**Mus musculus Icoslg, ICOS ligand**

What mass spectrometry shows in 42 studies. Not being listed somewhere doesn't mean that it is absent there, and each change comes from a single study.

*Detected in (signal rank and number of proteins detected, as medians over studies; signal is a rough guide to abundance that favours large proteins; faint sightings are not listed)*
urine — #280 of 610 (4 studies, 150 to 650)
cerebrospinal fluid — #510 of 1900 (4 studies, 440 to 740)
blood serum — #390 of 950 (2 studies, 390 to 400)
bronchoalveolar lavage fluid — #500 of 1100 (1 study)
blood plasma — #490 of 1000 (6 studies, 340 to 1400)
oocytes — #1200 of 2000 (1 study)
stomach — #2500 of 7100 (1 study)
full-grown oocytes — #2100 of 4200 (1 study)
gonadal adipose tissue — #3100 of 6400 (1 study)
mini-oocytes — #3300 of 6000 (1 study)
subcutaneous white adipose tissue — #3400 of 6100 (1 study)
lung — #4200 of 7900 (5 studies, 2500 to 6100)
mIMCD3 cells — #3700 of 5400 (1 study)
large intestine — #4400 of 7300 (1 study)
intestine — #4600 of 7800 (2 studies, 4100 to 5200)
hippocampus — #4700 of 6800 (1 study)
spleen — #5400 of 8600 (2 studies)

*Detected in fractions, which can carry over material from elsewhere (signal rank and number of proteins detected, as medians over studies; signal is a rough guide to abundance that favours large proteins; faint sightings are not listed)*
M1 myeloid leukemia cells, cell surface — #220 of 800 (1 study)
bone marrow, membranes — #2300 of 8500 (1 study)

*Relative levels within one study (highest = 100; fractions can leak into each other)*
heart 100, brain 32, kidney 30, stomach 15, down to spleen 3

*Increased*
B cells purified from lymph nodes of adult C57BL/6 mice | anti-CD40 (40 h) vs naive | 3.2× (n=3)
bone marrow-derived macrophages differentiated in vitro with M-CSF from C57BL/6J mice | LPS (10 ng/ml, 24 h) vs untreated | 3.6× (n=4)
neutrophil extracellular traps released by mouse bone marrow neutrophils | LPS vs unstimulated | 2× (n=3)
hippocampus of adult mice | type 2 diabetes (DMSO vehicle) vs healthy control | 2.2× (n=4)
immortalized adult-derived mouse microglial (IMG) cells | LPS (24 h) vs untreated, in wild type cells | 1.8× (n=3)
MutuDC dendritic cell line from mouse | CpG vs mock | 2.7× (n=3)
MutuDC dendritic cell line from mouse | bafilomycin A1 vs mock | 5.7× (n=3)
oocytes isolated from mouse ovaries | postnatal day 5 vs day 2 | quantified only in P5 (n=6)
spleen of C57BL/6J mice | 4 weeks vs 1 week of age | 1.9× (n=10)

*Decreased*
primary B cells from mouse lymph nodes | activated vs naive | quantified only in Naive (n=3)
CD19+ B cells sorted from lymph nodes of adult C57BL/6 mice | LPS and IL-4 (24 h) vs naive | 1.8× (n=3)
B cells purified from lymph nodes of adult C57BL/6 mice | anti-CD40 + IL-4 (40 h) vs naive | 3.7× (n=3)
B cells purified from lymph nodes of adult C57BL/6 mice | anti-IgM (40 h) vs naive | 8.9× (n=3)
B cells purified from lymph nodes of adult C57BL/6 mice | anti-IgM + anti-CD40 (40 h) vs naive | 7.6× (n=3)
B cells purified from lymph nodes of adult C57BL/6 mice | anti-IgM + anti-CD40 + IL-4 (40 h) vs naive | quantified only in naive (n=3)
B cells purified from lymph nodes of adult C57BL/6 mice | anti-IgM + IL-4 (40 h) vs naive | quantified only in naive (n=3)
medium conditioned for 24 h by gonadal white adipose tissue adipocytes from high-fat-diet-fed mice | medium from Atg7 knockout adipocytes vs medium from wild type adipocytes, both on high-fat diet | 2.8× (n=4)
kidney of C57BL/6J mice | 4 weeks vs 1 week of age | 1.7× (n=10)
mouse oocytes and preimplantation embryos | late 1-cell embryo vs MII oocyte | quantified only in MII oocyte (n=3)
oocyte-like cells (mini-oocytes) induced in culture from mouse embryonic stem cells vs fully grown oocytes collected from ovaries of mice | 4F mini-oocytes (day 21) vs in vivo fully grown oocytes | 2.3× (n=3)
oocyte-like cells (mini-oocytes) induced in culture from mouse embryonic stem cells vs fully grown oocytes collected from ovaries of mice | 8F mini-oocytes (day 21) vs in vivo fully grown oocytes | 2.3× (n=3)
back skin of adult mice | imiquimod with vehicle gel vs vehicle gel only | 2.2× (n=6)
subcutaneous white adipose tissue of male C57BL/6J mice | cold (5 °C) vs thermoneutral (30 °C), 3 weeks | 1.8× (n=5)

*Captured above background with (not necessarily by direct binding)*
primary hippocampal neurons from wild-type neonatal mice cultured to DIV12, biotinylated by antibody-guided proximity labeling | anti-IgLON5 antibody-induced IgLON5 cluster proximity labeling vs control IgG labeling | quantified only in anti-IgLON5 (n=4)